**VIT_19s0015g00920 (Heterogeneous nuclear ribonucleoprotein 27C) in Vitis vinifera [A5APB9]**

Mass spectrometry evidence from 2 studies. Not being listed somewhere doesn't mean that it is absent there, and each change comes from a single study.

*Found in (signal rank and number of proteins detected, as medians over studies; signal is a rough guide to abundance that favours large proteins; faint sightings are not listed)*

• leaf petiole (Vitis vinifera with Grapevine red blotch virus)	#340 of 4000 (1 study)
• leaf petiole	#400 of 3900 (1 study)

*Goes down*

• veraison vs pre-veraison, in berry mesocarp of Niagara Rosada grapevine: 6.4-fold (n=3)
• post-veraison vs pre-veraison, in berry mesocarp of Niagara Rosada grapevine: quantified only in Pre-veraison (n=3)